## Homo sapiens EIF4EBP1 (Eukaryotic translation initiation factor 4E-binding protein 1) [Q13541] (entries 1 to 238 of 476)

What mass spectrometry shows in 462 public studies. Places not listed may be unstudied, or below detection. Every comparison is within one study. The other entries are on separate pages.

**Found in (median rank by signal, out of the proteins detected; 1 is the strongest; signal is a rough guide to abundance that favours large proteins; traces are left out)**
  SK-N-BE(2)-C cells | rank 210 of 4700 (1 study)
  AMO-1 cells | rank 460 of 5300 (1 study)
  MD55A3 cells | rank 780 of 7700 (1 study)
  cultured breast cell line | rank 750 of 6900 (1 study)
  LNCaP AI cells | rank 780 of 6700 (1 study)
  HEL cells | rank 720 of 5500 (1 study)
  stem cell-derived islets | rank 820 of 4700 (1 study)
  dermal fibroblasts | rank 870 of 5000 (3 studies, 700 to 4700)
  skin organoid epidermis | rank 1100 of 7100 (1 study)
  BEAS-2B cells | rank 660 of 2500 (1 study)
  T-ALL cells | rank 1200 of 7500 (1 study)
  pluripotent stem cells | rank 1000 of 5600 (1 study)
  melanoma tumor | rank 710 of 2700 (1 study)
  EBC-1 cells | rank 1200 of 7100 (1 study)
  HMy2.C1R cells | rank 1300 of 7700 (1 study)
  Huh7 xenograft tumor (Homo sapiens with Mus musculus) | rank 1000 of 4400 (1 study)
  HGEK-16 gingival keratinocytes (Homo sapiens with Aggregatibacter aphrophilus) | rank 900 of 3300 (1 study)
  glioblastoma cells | rank 1300 of 6900 (2 studies, 790 to 1800)
  Ramos cells | rank 1100 of 4500 (3 studies, 1100 to 3500)
  keratinocytes | rank 1000 of 4000 (3 studies, 880 to 2700)
  NB1 cells | rank 1500 of 8300 (2 studies, 1400 to 1600)
  umbilical vein endothelial cells | rank 1300 of 5600 (4 studies, 810 to 3200)
  HGEK-16 gingival keratinocytes | rank 930 of 3100 (1 study)
  HGEK-16 gingival keratinocytes (Homo sapiens with Aggregatibacter aphrophilus with Aggregatibacter actinomycetemcomitans) | rank 990 of 3300 (1 study)
  bone marrow mesenchymal progenitor cells | rank 1000 of 3500 (1 study)
  A2780 cells | rank 1400 of 6100 (4 studies, 490 to 1800)
  HGEK-16 gingival keratinocytes (Homo sapiens with Aggregatibacter actinomycetemcomitans) | rank 1100 of 3300 (1 study)
  DAOY cells | rank 1600 of 7000 (1 study)
  HEK293 Flp-In cells | rank 1700 of 8400 (1 study)
  THP-1 macrophages | rank 1300 of 4900 (5 studies, 320 to 2800)
  MV4-11 cells | rank 1400 of 5200 (4 studies, 1200 to 2700)
  intestine | rank 910 of 2200 (1 study)
  MEG-01 cells | rank 1700 of 7300 (2 studies, 1600 to 1700)
  exocrine pancreas | rank 1500 of 5800 (2 studies, 1100 to 2000)
  EA.hy926 cells | rank 1800 of 7900 (2 studies, 1200 to 2400)
  melanoma cells | rank 1800 of 7400 (1 study)
  H1688 cells | rank 970 of 2200 (1 study)
  mobilized peripheral blood CD34+ cells | rank 1900 of 8300 (1 study)
  Huh7 cells | rank 1900 of 8200 (5 studies, 1000 to 4700)
  OVCAR-8 cells | rank 1700 of 6000 (1 study)
  NT2 cells | rank 1700 of 6100 (2 studies, 340 to 3000)
  A1847 cells | rank 1400 of 4400 (1 study)
  JHOC-5 cells | rank 1800 of 6900 (2 studies, 1000 to 2600)
  pancreatic cancer cell lines | rank 1300 of 3500 (1 study)
  mesenchymal stem cells | rank 1900 of 7500 (1 study)
  leukemic stem/progenitor cells | rank 2000 of 7800 (1 study)
  skeletal muscle | rank 1300 of 3100 (2 studies, 960 to 1600)
  lymphoma cell lines | rank 2200 of 9100 (1 study)
  A549 cells | rank 1800 of 6300 (11 studies, middle half 1400 to 3200)
  synovial fibroblasts | rank 1100 of 2200 (1 study)
  jejunal enteroids | rank 1900 of 6700 (1 study)
  HEK293T cells | rank 1800 of 5800 (21 studies, middle half 960 to 2800)
  Kasumi-1 cells | rank 1500 of 4300 (2 studies, 1500 to 1600)
  Flp-In 293 cells | rank 2100 of 7700 (1 study)
  LS180 cells | rank 2500 of 11000 (1 study)
  WM-266-4 cells | rank 1200 of 2500 (1 study)
  tumor interstitial fluid | rank 1200 of 2200 (1 study)
  cultured adipocytes | rank 1900 of 6000 (1 study)
  RCC4 cells | rank 2000 of 6300 (1 study)
  blastocyst | rank 1900 of 5800 (1 study)
  MCF7 cells | rank 1800 of 5400 (11 studies, middle half 1500 to 2900)
  HPNE cells | rank 1800 of 4900 (1 study)
  epidermis of skin equivalent | rank 1500 of 3700 (1 study)
  LP-1 cells | rank 2300 of 8100 (1 study)
  SH-SY5Y cells | rank 2200 of 7500 (8 studies, middle half 2000 to 3300)
  colorectal adenoma | rank 1900 of 5200 (2 studies, 420 to 3300)
  K562 cells | rank 2200 of 6900 (14 studies, middle half 1400 to 3200)
  colon organoids | rank 2200 of 7500 (1 study)
  iPSC-derived midbrain dopaminergic neurons | rank 2100 of 6800 (2 studies, 1400 to 2800)
  Jurkat cells | rank 2300 of 7600 (4 studies, 2000 to 3700)
  monocytes | rank 1600 of 3900 (1 study)
  OPM-2 cells | rank 2400 of 8100 (1 study)
  U937 cells | rank 1800 of 4600 (4 studies, 1000 to 2600)
  RPMI-8226 cells | rank 2200 of 6200 (2 studies, 1500 to 2800)
  iPSC-derived podocytes | rank 1600 of 3400 (1 study)
  luminal progenitor cells | rank 2100 of 5800 (1 study)
  pancreas | rank 1800 of 4200 (2 studies, 880 to 2700)
  hESC-derived organoids | rank 2400 of 7200 (1 study)
  bronchial epithelial cells (Homo sapiens with Severe acute respiratory syndrome-related coronavirus) | rank 2100 of 5400 (1 study)
  SW1990 cells | rank 2400 of 7000 (1 study)
  jejunal mucosa | rank 2300 of 6400 (1 study)
  HAP1 cells | rank 2400 of 7000 (6 studies, 580 to 4800)
  KMS-34 cells | rank 1900 of 4700 (1 study)
  bronchial epithelial cells | rank 2100 of 5500 (1 study)
  Capan-2 cells | rank 2000 of 4900 (1 study)
  neural progenitor cells | rank 2500 of 7500 (2 studies, 1700 to 3300)
  MOLM-13 cells | rank 2500 of 7600 (2 studies, 2000 to 2900)
  HepG2 cells | rank 2500 of 7800 (10 studies, middle half 2200 to 4200)
  MCF10A cells | rank 2300 of 6300 (5 studies, 1200 to 4000)
  HEK293 cells | rank 2400 of 6900 (23 studies, middle half 1200 to 3300)
  neuroblastoma cells | rank 1500 of 2700 (2 studies, 880 to 2100)
  OCI-AML2 cells | rank 2100 of 5200 (2 studies, 940 to 3300)
  A431/CCKBR cells | rank 1700 of 3500 (1 study)
  brain microvascular endothelial cells | rank 2400 of 6500 (2 studies, 1200 to 3500)
  SK-N-BE(2) cells | rank 2200 of 5600 (1 study)
  DKFZ-BT66 cells | rank 2200 of 5700 (1 study)
  DLD-1 cells | rank 2500 of 6800 (4 studies, 1900 to 2700)
  KBM-7 cells | rank 2600 of 7500 (1 study)
  T cells | rank 2200 of 5400 (1 study)
  MM1 cells | rank 2300 of 5600 (6 studies, 760 to 4100)
  Ewing sarcoma cells | rank 2600 of 7300 (1 study)
  SK-N-BE(2) cells (Homo sapiens with Human alphaherpesvirus 3) | rank 2300 of 5600 (1 study)
  iPSC-derived cardiomyocytes | rank 2500 of 6500 (3 studies, 1200 to 4100)
  iPSC-derived myoblasts | rank 2300 of 5700 (1 study)
  bronchial epithelial cells (Homo sapiens with Severe acute respiratory syndrome coronavirus 2) | rank 2300 of 5400 (1 study)
  Calu-3 cells (Homo sapiens with Severe acute respiratory syndrome coronavirus 2) | rank 2700 of 7500 (2 studies, 600 to 4800)
  THP-1 cells | rank 2200 of 5100 (7 studies, 1000 to 4100)
  HepAD38 cells | rank 2100 of 4400 (1 study)
  cardiac organoids | rank 2000 of 3900 (1 study)
  PC-3 cells | rank 2800 of 7500 (3 studies, 2300 to 2900)
  SK-N-SH cells (Homo sapiens with West Nile virus) | rank 1800 of 3200 (1 study)
  cholangiocytes | rank 2800 of 7500 (1 study)
  AGS cells | rank 2300 of 5300 (3 studies, 1500 to 3400)
  RPE1 cells | rank 1800 of 3000 (1 study)
  OCI-AML3 cells | rank 2300 of 5200 (2 studies, 760 to 3900)
  ME-1 cells | rank 2500 of 5800 (1 study)
  jejunal enterocytes | rank 2600 of 6200 (1 study)
  liver | rank 2400 of 5400 (4 studies, 1300 to 3200)
  CD34+ hematopoietic stem/progenitor cells | rank 2800 of 7000 (1 study)
  H1975 cells | rank 1800 of 3000 (1 study)
  N/TERT keratinocytes | rank 2300 of 4700 (1 study)
  monocyte-derived macrophages | rank 2500 of 5800 (5 studies, 1800 to 3800)
  A549-ACE2 cells | rank 2500 of 5700 (1 study)
  ovarian tumor | rank 3000 of 8100 (2 studies, 2300 to 3700)
  THP-1 cells (Homo sapiens with Semliki Forest virus) | rank 2300 of 4900 (1 study)
  SK-N-SH cells (Homo sapiens with Japanese encephalitis virus) | rank 1900 of 3200 (1 study)
  T24 cells | rank 3000 of 7700 (2 studies, 2400 to 3500)
  LM3 cells | rank 2500 of 5300 (1 study)
  ES-2 cells | rank 2400 of 4800 (1 study)
  PSN1 cells | rank 3200 of 8900 (1 study)
  ECRF24 cells | rank 2000 of 3300 (1 study)
  Ewing sarcoma xenograft tumors (Homo sapiens with Mus musculus) | rank 2500 of 5600 (1 study)
  embryonic stem cells | rank 3100 of 8400 (2 studies, 1400 to 4900)
  PANC-1 cells | rank 3000 of 7800 (3 studies, 2700 to 3900)
  HFFF-TERT fibroblasts (Homo sapiens with Human betaherpesvirus 5) | rank 3000 of 7800 (1 study)
  MDA-MB-468 cells | rank 3600 of 11000 (1 study)
  A375 cells | rank 2700 of 5900 (10 studies, middle half 1500 to 3100)
  HPAF-II cells | rank 2400 of 4900 (1 study)
  enteroids | rank 2800 of 6300 (1 study)
  SGBS preadipocytes | rank 1800 of 2600 (1 study)
  low-grade serous ovarian carcinoma cell lines | rank 2600 of 5500 (1 study)
  colon cancer cells | rank 2800 of 6100 (1 study)
  BT-474 cells | rank 3100 of 8000 (2 studies, 2900 to 3400)
  HCT116 cells | rank 2700 of 5800 (19 studies, middle half 2100 to 3800)
  SK-MEL-2 cells | rank 2900 of 6600 (1 study)
  induced pluripotent stem cells | rank 3100 of 7900 (6 studies, 2100 to 4700)
  SUM159PT cells | rank 2900 of 6400 (3 studies, 1300 to 3400)
  colorectal tumor | rank 3200 of 8000 (2 studies, 2600 to 3800)
  urothelial cells | rank 3100 of 7500 (1 study)
  A549-ACE2 cells (Homo sapiens with Severe acute respiratory syndrome-related coronavirus) | rank 2700 of 5700 (1 study)
  coronary artery smooth muscle cells | rank 2200 of 3800 (1 study)
  HaCaT cells | rank 3300 of 8400 (3 studies, 2600 to 3300)
  A549 cells (Homo sapiens with Severe acute respiratory syndrome coronavirus 2) | rank 2700 of 5500 (2 studies, 1900 to 3500)
  SK-N-SH cells | rank 2100 of 3300 (1 study)
  HUVEC | rank 3300 of 8500 (3 studies, 1600 to 3600)
  aortic endothelial cells | rank 3400 of 8600 (1 study)
  colon goblet cells | rank 3000 of 6800 (1 study)
  SW480 and SW620 cells | rank 2200 of 3700 (1 study)
  pancreatic neuroendocrine neoplasm | rank 3100 of 7000 (1 study)
  renal proximal tubular epithelial cells | rank 3200 of 7500 (1 study)
  293T cells | rank 2100 of 3200 (1 study)
  SW48 cells | rank 2100 of 3400 (1 study)
  KG-1 cells | rank 2900 of 6000 (1 study)
  induced neurons | rank 3100 of 6900 (2 studies, 2500 to 3700)
  RERF-LC-KJ cells | rank 2100 of 3300 (1 study)
  A673 cells | rank 3000 of 6300 (1 study)
  A549-ACE2 cells (Homo sapiens with Severe acute respiratory syndrome coronavirus 2) | rank 2800 of 5700 (1 study)
  GAMG cells | rank 3200 of 7400 (1 study)
  MEL202 R625G-DEG cells | rank 3300 of 7900 (1 study)
  iPSC-derived microglia | rank 3000 of 6500 (1 study)
  urothelial cells (Homo sapiens with BK polyomavirus) | rank 3300 of 7500 (1 study)
  medulloblastoma | rank 3300 of 7700 (2 studies, 2500 to 4200)
  BeWo b30 cells | rank 2400 of 4000 (1 study)
  trophoblast stem cells | rank 2500 of 4400 (1 study)
  SK-MEL-28 cells | rank 4000 of 11000 (1 study)
  HL-60 cells | rank 2900 of 5700 (3 studies, 2500 to 3900)
  HaCaT cells (Homo sapiens with Human alphaherpesvirus 1) | rank 3100 of 6600 (1 study)
  lung | rank 3400 of 7800 (2 studies, 2500 to 4400)
  meibomian gland carcinoma cells | rank 2400 of 3800 (1 study)
  brain endothelial cells | rank 3600 of 8500 (1 study)
  U-87 MG cells | rank 3500 of 7900 (2 studies, 1800 to 5200)
  acute myeloid leukemia cells | rank 2600 of 4300 (1 study)
  LS174T cells | rank 2300 of 3500 (1 study)
  HT-29 cells | rank 3900 of 9400 (2 studies, 3000 to 4700)
  lung endothelial cells | rank 3700 of 8500 (1 study)
  prostate cancer cells | rank 3900 of 9600 (1 study)
  1321N1 cells | rank 4200 of 11000 (1 study)
  renal proximal tubular epithelial cells (Homo sapiens with BK polyomavirus) | rank 3500 of 7500 (1 study)
  cardiac endothelial cells | rank 3800 of 8400 (1 study)
  SK-MEL-147 cells | rank 3700 of 8000 (1 study)
  kidney endothelial cells | rank 3800 of 8500 (1 study)
  bone marrow mesenchymal stromal cells | rank 3200 of 5800 (1 study)
  endothelial cells | rank 2700 of 4300 (1 study)
  KG-1a cells | rank 3200 of 6000 (1 study)
  PLB-985 cells | rank 3200 of 5900 (1 study)
  naive pluripotent stem cells | rank 2800 of 4300 (1 study)
  esophagus | rank 2700 of 4100 (2 studies, 1300 to 4100)
  choroid plexus organoids | rank 3400 of 6300 (1 study)
  iPSC-derived midbrain progenitor cells | rank 3500 of 6700 (1 study)
  MIA PaCa-2 cells | rank 3200 of 5600 (6 studies, 1600 to 4800)
  iPSC-derived neurons | rank 3500 of 6600 (1 study)
  EOL-1 cells | rank 3300 of 5900 (1 study)
  transplanted colon organoids | rank 3500 of 6700 (1 study)
  iPSC-derived astrocytes (Homo sapiens with JC polyomavirus) | rank 3700 of 7600 (1 study)
  MDA-MB-231 cells | rank 3400 of 6000 (8 studies, middle half 2700 to 4400)
  peripheral blood mononuclear cells | rank 3500 of 6500 (2 studies, 2600 to 4300)
  HFFF-TERT fibroblasts | rank 3600 of 6900 (2 studies, 3500 to 3700)
  fibroblasts | rank 3400 of 6200 (2 studies, 2200 to 4600)
  fibroblasts (Homo sapiens with human cytomegalovirus) | rank 3500 of 6600 (1 study)
  NIH:OVCAR-3 cells | rank 3100 of 4900 (1 study)
  LPS141 cells | rank 3600 of 6600 (1 study)
  metastatic pancreatic ductal adenocarcinoma tumor | rank 3700 of 7000 (1 study)
  liver endothelial cells | rank 4000 of 8400 (1 study)
  U2OS cells | rank 3700 of 7000 (6 studies, 1900 to 5100)
  iPSC-derived retinal pigment epithelium | rank 3800 of 7600 (1 study)
  BT-549 cells | rank 3800 of 7500 (1 study)
  NB4 cells | rank 3400 of 6000 (1 study)
  SW1463 cells | rank 4100 of 8600 (1 study)
  blood outgrowth endothelial cells | rank 4100 of 8300 (1 study)
  H1299 cells | rank 3400 of 5900 (2 studies, 1700 to 5200)
  HT-1080 cells | rank 4100 of 8500 (2 studies, 3700 to 4500)
  HFFF-TERT fibroblasts (Homo sapiens with Vaccinia virus) | rank 3700 of 6900 (2 studies, 3500 to 3900)
  HFFF-TERT fibroblasts (Homo sapiens with human cytomegalovirus) | rank 3800 of 7300 (1 study)
  SNU-C5 cells (Homo sapiens with Escherichia coli) | rank 4300 of 9100 (1 study)
  BJ-5ta cells | rank 3600 of 6400 (1 study)
  Mono-Mac-6 cells | rank 3500 of 6000 (1 study)
  BT40 cells | rank 3100 of 4600 (1 study)
  K029A cells | rank 3600 of 6300 (1 study)
  PL-21 cells | rank 3500 of 5700 (1 study)
  SNU-C5 cells | rank 4100 of 8000 (1 study)
  VL-17A cells | rank 3600 of 6100 (1 study)
  medulloblastoma tumor | rank 4200 of 8300 (1 study)
  KURAMOCHI cells | rank 3300 of 5100 (1 study)
  breast tumor | rank 3200 of 4900 (1 study)
  UT-7 cells | rank 3500 of 5900 (1 study)
  NT2-D1 cells | rank 3300 of 5000 (1 study)
  neural stem cells | rank 4300 of 8400 (2 studies, 2900 to 5800)
  differentiated neural progenitor cells | rank 3600 of 5900 (1 study)